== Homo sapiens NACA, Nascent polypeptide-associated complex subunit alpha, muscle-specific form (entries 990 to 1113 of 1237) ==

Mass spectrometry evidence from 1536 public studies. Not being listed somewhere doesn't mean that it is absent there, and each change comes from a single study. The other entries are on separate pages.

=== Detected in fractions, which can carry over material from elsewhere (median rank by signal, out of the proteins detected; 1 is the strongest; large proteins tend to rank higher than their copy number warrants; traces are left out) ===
• BEAS-2B cells, nucleus [no. 850 of 3600 (1 study)]
• A549 cells, late endosomes (Homo sapiens with Influenza A virus) [no. 1200 of 7200 (1 study)]
• HEK293T cells, lysosomes [no. 780 of 2700 (1 study)]
• H1299 cells, nuclear inclusions [no. 870 of 3300 (1 study)]
• KE-37 cells, centrosomes [no. 830 of 3000 (1 study)]
• MDA-MB-231 cells, culture medium [no. 790 of 2700 (1 study)]
• iPSC-derived cardiac fibroblast matrix, decellularized extracellular matrix [no. 1200 of 5700 (1 study)]
• pancreatic cancer cell lines, nucleus [no. 820 of 2800 (1 study)]
• angular gyrus, sarkosyl-insoluble fraction [no. 980 of 4000 (1 study)]
• LS1034 cells, culture medium [no. 1200 of 5700 (1 study)]
• vascular smooth muscle cells, extracellular vesicles [no. 1100 of 3900 (1 study)]
• HEK293T cells, microsomes [no. 1500 of 6400 (1 study)]
• fibroblasts, nucleus [no. 1600 of 6600 (1 study)]
• fibroblasts, nucleus (Homo sapiens with Murine respirovirus) [no. 1600 of 6600 (1 study)]
• LAPC-4 cells, extracellular vesicles [no. 1500 of 5600 (1 study)]
• RPE1 cells, chromatin [no. 1400 of 4600 (1 study)]
• naive pluripotent stem cells, chromatin [no. 1600 of 5600 (1 study)]
• glioblastoma cells, mitochondria-associated membranes [no. 2000 of 7500 (1 study)]

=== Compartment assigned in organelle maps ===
• cytosol [U2OS cells, NCI-H1975 cells, NCI-H2009 cells, iNeurons, HaCaT cells]
• cytosol, including cytoskeleton [HCC827 cells, MCF7 cells, NCI-H322 cells, U251 cells]
• cytoplasm [MRC-5 cells, fibroblasts, HCT116 cells]

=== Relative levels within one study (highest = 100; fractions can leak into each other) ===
• RKO cells 100, induced pluripotent stem cells 20, HT-29 cells 14
• PL45 cells 100, MIA PaCa-2 cells 76, Hs 766T cells 67, AsPC-1 cells 50
• 2102Ep cells 100, embryonic stem cells 88, foreskin fibroblasts 40
• medial ganglionic eminence 100, lateral ganglionic eminence 86, cerebral cortex 72, dorsal subventricular zone 71, down to striatum 49
• fractions of trophectoderm stem cells: whole 100, extracellular vesicles 54, nanovesicles 16
• SW1990 cells 100, AsPC-1 cells 70, HPAC cells 51, Panc 10.05 cells 47, down to MIA PaCa-2 cells 20
• PANC-1 and stellate cell co-culture 100, PANC-1 cells 90, pancreatic stellate cells 34
• bone marrow reticulocytes 100, reticulocytes 41, red blood cells 2
• fractions of HEK293T cells: whole 100, microsomes 58, REEP5-positive ER membrane vesicles 18
• fractions of HEK293T cells: whole 100, microsomes 50, SEC61b-positive ER membrane vesicles 38
• fractions of aorta: anion exchange early peak 100, whole extract 9, anion exchange late peak 6
• fractions of MDA-MB-231 cells: large extracellular vesicles 100, blebbisomes 71, small extracellular vesicles 68, motile vesicles 40

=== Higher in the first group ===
• PeS-9 (4 µM, 48 h) vs DMSO vehicle — human 22Rv1 prostate cancer cells — 1.5-fold (n=3)
• bone marrow (immature) reticulocytes vs circulating reticulocytes — human bone marrow reticulocytes vs human circulating reticulocytes isolated from peripheral blood — 2.3-fold (n=4)
• triple-negative breast tumor vs matched adjacent non-tumor tissue — surgically resected breast tissue from patients with triple-negative breast cancer — 1.5-fold (n=9)
• SARS-CoV-2 infection (24 h) vs mock — human Calu-3 cells — 1.9-fold (n=3)
• directed maturation protocol vs serum-free protocol — human pluripotent stem cell-derived cardiac organoids — 1.5-fold (n=4)
• 48 h after BCR stimulation vs before stimulation — primary chronic lymphocytic leukemia B cells from peripheral blood of patients, cultured ex vivo — 1.9-fold (n=6)
• 96 h after BCR stimulation vs before stimulation — primary chronic lymphocytic leukemia B cells from peripheral blood of patients, cultured ex vivo — 2-fold (n=6)
• colon tumour vs non-tumour mucosa — extracellular vesicles isolated from the interstitium of human colon tissue — 2.3-fold (n=10)
• lesional psoriasis skin vs healthy control skin — laser-microdissected inner epidermis (excluding stratum corneum) of human skin biopsies — 1.5-fold (n=8)
• Crohn's disease vs healthy control — intestinal biopsies (ileum or colon) from newly diagnosed, treatment-naive patients and healthy controls — 2.4-fold (n=67)
• polyomavirus BK nephropathy vs stable graft function control — formalin-fixed paraffin-embedded kidney transplant biopsies from patients — 2.9-fold (n=5, technical repeats)
• differentiation day 1 (24 h) vs proliferating myoblasts (day -1) — immortalized human KM155C25 skeletal muscle satellite cells — 1.7-fold (n=3)
• differentiation day 2 (48 h) vs proliferating myoblasts (day -1) — immortalized human KM155C25 skeletal muscle satellite cells — 3.1-fold (n=3)
• differentiation day 3 (72 h) vs proliferating myoblasts (day -1) — immortalized human KM155C25 skeletal muscle satellite cells — 5.4-fold (n=3)
• differentiation day 4 (96 h) vs proliferating myoblasts (day -1) — immortalized human KM155C25 skeletal muscle satellite cells — 6.2-fold (n=3)
• stimulation (anti-CD3/CD28, IL-12, IL-18, 18 h) vs IL-2 only — IL-2 expanded human MAIT cells isolated from blood and cultured — 1.9-fold (n=4)
• formalin-fixed paraffin-embedded vs fresh frozen preservation — WHO grade I meningioma tumour tissue from patients — 3.8-fold (n=8)
• PMA vs untreated — human MO3.13 oligodendroglial cell line — 1.7-fold (n=3)
• baicalein vs control, both stimulated with TGF-β1 — human MRC-5 lung fibroblast cells — 1.6-fold (n=3)
• IGF1 supplementation vs none, day 3 of differentiation — primary human myotubes differentiated in culture from skeletal muscle myoblasts in serum-free medium — 2-fold (n=4)
• day 10 vs day 1 of differentiation, without IGF1 — primary human myotubes differentiated in culture from skeletal muscle myoblasts in serum-free medium — 5.3-fold (n=4)
• day 10 vs day 1 of differentiation, with IGF1 — primary human myotubes differentiated in culture from skeletal muscle myoblasts in serum-free medium — 5.9-fold (n=4)
• RMC-7977 (168 h) vs DMSO — human PANC-1 pancreatic cancer cells — 1.6-fold (n=3)
• 12 h after enzymatic dissociation vs undissociated monolayer — human induced pluripotent stem cell-derived retinal pigment epithelium monolayers — 1.6-fold (n=3)
• 48 h after enzymatic dissociation vs undissociated monolayer — human induced pluripotent stem cell-derived retinal pigment epithelium monolayers — 1.5-fold (n=3)
• psoriatic lesional skin vs healthy skin — skin biopsies of human volunteers and psoriasis patients — 2.4-fold (n=5)

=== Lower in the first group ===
• 6 Gy irradiation (48 h) vs untreated, in PBRM1 knockout cells — human 1BR3-hTERT immortalized fibroblasts — 1.7-fold (n=2)
• ITM2B knockdown vs control — migrasomes purified from human 786-O renal carcinoma cells — 1.6-fold (n=3)
• actinomycin D + nutlin-3a vs untreated — human A549 lung carcinoma cells (lysate) — 1.8-fold (n=3)
• ARDS vs healthy control — sorted CD14++CD16- classical blood monocytes of adults — 2.2-fold (n=4)
• adipogenic differentiation (14 days) vs undifferentiated — human bone marrow-derived mesenchymal stromal cells expanded in culture — 2.1-fold (n=5)
• TWS119 (7 µmol/L) vs DMSO — chronically stimulated human primary CD8+ T cells expanded in culture — 1.8-fold (n=3)
• day 120 vs day 0 of differentiation — human cerebral organoids derived from stem cells — 1.4-fold (n=4)
• cortical organoids (IDMA medium) vs undifferentiated iPSCs — 10-week cortical organoids differentiated from human induced pluripotent stem cells vs human induced pluripotent stem cells (UCLiOO017-A-1 line) — 2.8-fold (n=3)
• cortical organoids (BrainPhys medium) vs undifferentiated iPSCs — 10-week cortical organoids differentiated from human induced pluripotent stem cells vs human induced pluripotent stem cells (UCLiOO017-A-1 line) — 2.6-fold (n=3)
• STM METTL3 inhibitor vs DMSO — cultured human cells — 1.6-fold (n=4)
• 14 days of differentiation (PBS) vs undifferentiated — human neural stem cells differentiated in culture for 14 days vs human neural stem cells in culture — 1.6-fold (n=3)
• 30 days of differentiation vs undifferentiated stem cells — human neocortex-derived neuroepithelial stem cell cultures — 1.9-fold (n=3)
• 60 days of differentiation vs undifferentiated stem cells — human neocortex-derived neuroepithelial stem cell cultures — 2.6-fold (n=3)
• 90 days of differentiation vs undifferentiated stem cells — human neocortex-derived neuroepithelial stem cell cultures — 2.7-fold (n=3)
• 120 days of differentiation vs undifferentiated stem cells — human neocortex-derived neuroepithelial stem cell cultures — 1.8-fold (n=2)
• embryoid body differentiation vs undifferentiated stem cells — embryoid bodies differentiated from human H9 embryonic stem cells vs human H9 embryonic stem cells — 1.4-fold (n=3)
• embryoid body differentiation vs undifferentiated stem cells — embryoid bodies differentiated from human HS980 embryonic stem cells vs human HS980 embryonic stem cells — 1.3-fold (n=3)
• Barrett's esophagus vs normal esophagus — esophageal biopsies from humans — 3.4-fold (n=5)
• HSV-1 infection 48 h vs 0 h — human gingival fibroblasts cultured in vitro — 1.6-fold (n=3)
• HSV-1 infection 72 h vs 0 h — human gingival fibroblasts cultured in vitro — 1.7-fold (n=3)
• Httex1 72Q vs Httex1 16Q — urea-soluble insoluble fraction of human HEK293 cells transfected with huntingtin exon 1 constructs — 2.1-fold (n=3)
• MRPS27 knockout vs wild type — human HEK293 cells — 2.6-fold (n=4)
• MRPS31 knockout vs wild type — human HEK293 cells — 3.7-fold (n=4)
• 14 days on 2D polystyrene vs day 0 — CD34-positive hematopoietic stem cells from mobilized peripheral blood of healthy donors, expanded in vitro — 1.5-fold (n=4)
• 14 days on 3D PDMS scaffolds vs day 0 — CD34-positive hematopoietic stem cells from mobilized peripheral blood of healthy donors, expanded in vitro — 1.6-fold (n=4)
• day 12 of hepatogenic differentiation vs day 0 undifferentiated — human induced pluripotent stem cells undergoing hepatogenic differentiation — 4.4-fold (n=4)
• day 12 of HC3X differentiation vs day 0 undifferentiated — human induced pluripotent stem cells undergoing hepatogenic differentiation — 5.4-fold (n=4)
• day 20 of HC3X differentiation vs day 0 undifferentiated — human induced pluripotent stem cells undergoing hepatogenic differentiation — 6.3-fold (n=4)
• narciclasine (24 h) vs DMSO — human HMC3 microglial cells — 1.7-fold (n=3)
• Torin2 (24 h) vs DMSO — human HMC3 microglial cells — 2.5-fold (n=3)
• induced hepatocytes vs iPSCs, both control — induced hepatocytes differentiated from human iPSCs in culture vs human induced pluripotent stem cells — 2.2-fold (n=5)
• Ngn2-induced neurons (18 days) vs hiPSCs — human hiPSC-derived Ngn2-induced neurons vs human hiPSCs — 9.1-fold (n=2)
• differentiation time point 10 vs time point 1 — human iPSC-derived NGN2-induced glutamatergic neurons — 2.7-fold (n=2)
• day 2 vs day 0 of neuronal differentiation — H9 human embryonic stem cells differentiating into induced neurons by NGN2 induction — 1.5-fold (n=2)
• day 4 vs day 0 of neuronal differentiation — H9 human embryonic stem cells differentiating into induced neurons by NGN2 induction — 1.8-fold (n=2)
• day 6 vs day 0 of neuronal differentiation — H9 human embryonic stem cells differentiating into induced neurons by NGN2 induction — 1.9-fold (n=2)
• day 8 vs day 0 of neuronal differentiation — H9 human embryonic stem cells differentiating into induced neurons by NGN2 induction — 2.3-fold (n=2); this study has 2 more such comparisons
• day 7 of neuronal induction vs undifferentiated iPSCs — human iPSC-derived cells carrying doxycycline-inducible NGN2, cultured feeder-free — 3-fold (n=3)
• day 14 of neuronal induction vs undifferentiated iPSCs — human iPSC-derived cells carrying doxycycline-inducible NGN2, cultured feeder-free — 4.1-fold (n=3)
• day 60 vs day 5 of maturation, cTnC D65A mutant — human iPSC-derived cardiomyocytes — 1.7-fold (n=3)
• day 17 of differentiation vs day 0 — human induced pluripotent stem cells differentiated into keratinocytes in culture — 1.9-fold (n=5)
• day 3 of neuronal differentiation vs undifferentiated iPSCs — human KOLF2.1J iPSCs differentiated into neurons in culture — 1.6-fold (n=5)
• day 7 of neuronal differentiation vs undifferentiated iPSCs — human KOLF2.1J iPSCs differentiated into neurons in culture — 2.6-fold (n=5)
• day 10 of neuronal differentiation vs undifferentiated iPSCs — human KOLF2.1J iPSCs differentiated into neurons in culture — 1.8-fold (n=5)
• day 14 of neuronal differentiation vs undifferentiated iPSCs — human KOLF2.1J iPSCs differentiated into neurons in culture — 2-fold (n=5); this study has 2 more such comparisons
• day 3 vs day 0 of doxycycline-induced NGN3 differentiation — human NGN3-inducible iPSC-derived neurons (NGN3m line) differentiated in culture — 1.9-fold (n=3)
• day 5 vs day 0 of doxycycline-induced NGN3 differentiation — human NGN3-inducible iPSC-derived neurons (NGN3m line) differentiated in culture — 4.4-fold (n=3)
• day 5 vs day 3 of doxycycline-induced NGN3 differentiation — human NGN3-inducible iPSC-derived neurons (NGN3m line) differentiated in culture — 2.2-fold (n=3)
• day 4 of differentiation vs day 0 iPSCs — human Ff-I01 iPSCs differentiated into hepatocyte-like cells in 2D culture — 1.5-fold (n=2)
• day 7 of differentiation vs day 0 iPSCs — human Ff-I01 iPSCs differentiated into hepatocyte-like cells in 2D culture — 3.7-fold (n=3)
• day 9 of differentiation vs day 0 iPSCs — human Ff-I01 iPSCs differentiated into hepatocyte-like cells in 2D culture — 3.3-fold (n=3)
• day 11 of differentiation vs day 0 iPSCs — human Ff-I01 iPSCs differentiated into hepatocyte-like cells in 2D culture — 4-fold (n=3); this study has 3 more such comparisons
• PMA vs untreated, in SNORD127-inactivated cells — human K562 cells with SNORD127 gene inactivated — 1.5-fold (n=3)
• day 15 of differentiation vs day 0, wild type — human LUHMES cells differentiated towards neurons in culture — 2.8-fold (n=3)
• palbociclib (7 days) vs DMSO, in serum-containing medium — human MDA-MB-231 breast cancer cells — 1.9-fold (n=2)
• palbociclib (7 days) vs DMSO, serum-free medium for the last 24 h — human MDA-MB-231 breast cancer cells — 1.4-fold (n=3)
• CPYPP (10 µM, 24 h) vs untreated — human MDA-MB-435 cells — 4.7-fold (n=2)
• differentiation time point 10 vs time point 1 — human iPSC-derived patterned motor neurons — 2.9-fold (n=2)
• day 21 neural stem cells vs day 0 iPSCs — 3D neural stem cell spheroids derived from human SBAD2 iPSCs by neural induction vs human SBAD2 induced pluripotent stem cells — 1.8-fold (n=5)
• vvDD-IL2 vaccinia virus infection vs mock — human PANC-1 pancreatic carcinoma cells — 1.7-fold (n=4)
• 500 nM brequinar (7 days) vs DMSO — human PaTu-8902 pancreatic cancer cells — 2.7-fold (n=3)
• 5 uM brequinar (7 days) vs DMSO — human PaTu-8902 pancreatic cancer cells — 3.5-fold (n=3)
• PC3 prostate cancer cells vs benign RWPE-1 cells, both in MEM — human PC3 prostate cancer cells vs human RWPE-1 benign prostate epithelial cells — 1.7-fold (n=3)
• compound T (48 h) vs DMSO — human PC3 cells — 1.6-fold (n=3)
• erythrocytes vs circulating reticulocytes — human erythrocytes isolated from peripheral blood vs human circulating reticulocytes isolated from peripheral blood — 22-fold (n=4)